## carnitine O-palmitoyltransferase 2, mitochondrial precursor (NP_001233172.1) in Sus scrofa

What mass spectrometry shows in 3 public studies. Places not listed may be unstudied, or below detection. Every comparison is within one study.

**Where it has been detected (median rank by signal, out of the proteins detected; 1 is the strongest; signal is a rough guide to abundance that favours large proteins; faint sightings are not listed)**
- skeletal muscle (upper arm); no. 450 of 1600 (1 study)
- skeletal muscle (thigh); no. 470 of 1700 (1 study)
- heart; no. 560 of 1300 (2 studies, 430 to 690)
- skeletal muscle; no. 830 of 1800 (2 studies, 350 to 1300)

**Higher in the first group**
- satellite cells isolated from skeletal muscle of 3-day-old pigs and expanded in culture; differentiated vs proliferating, DMD: 2.3-fold (n=4)

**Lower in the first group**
- skeletal muscle of domestic pigs; DMD exon 52 deletion vs wild type, younger than 1 week: 4.6-fold (n=4)